## Mycobacterium tuberculosis Antitoxin VapB47 (vapB47) [P9WF23]

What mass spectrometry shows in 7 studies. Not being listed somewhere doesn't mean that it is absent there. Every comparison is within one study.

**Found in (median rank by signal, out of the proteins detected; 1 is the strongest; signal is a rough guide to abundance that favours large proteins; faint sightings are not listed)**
* cultured cells	#580 of 2100 (7 studies, 320 to 1600)

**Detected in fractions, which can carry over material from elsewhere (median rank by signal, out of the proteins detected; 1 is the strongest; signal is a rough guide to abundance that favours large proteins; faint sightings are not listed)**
* cultured cells, culture medium	#180 of 780 (1 study)

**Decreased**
* DETA/NO (20 h) vs untreated, in Mycobacterium tuberculosis H37Rv cultured in Middlebrook 7H9 broth: 2.1x (n=3)
* corramycin (0.125x MIC, 5 d) vs DMSO, in Mycobacterium tuberculosis H37Ra cells grown in 7H9 medium with OADC: 3.1x (n=4)